## AGK (Acylglycerol kinase, mitochondrial) in Macaca fascicularis

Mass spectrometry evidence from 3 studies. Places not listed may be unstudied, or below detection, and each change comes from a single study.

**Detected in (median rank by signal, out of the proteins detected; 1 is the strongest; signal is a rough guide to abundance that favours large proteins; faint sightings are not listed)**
- cerebral cortex: #920 of 5300 (1 study)
- spinal cord: #1400 of 5200 (1 study)
- liver: #2700 of 4300 (1 study)

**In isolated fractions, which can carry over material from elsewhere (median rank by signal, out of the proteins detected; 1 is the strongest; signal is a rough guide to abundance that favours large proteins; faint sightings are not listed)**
- cerebral cortex, synaptosomes: #570 of 7900 (1 study)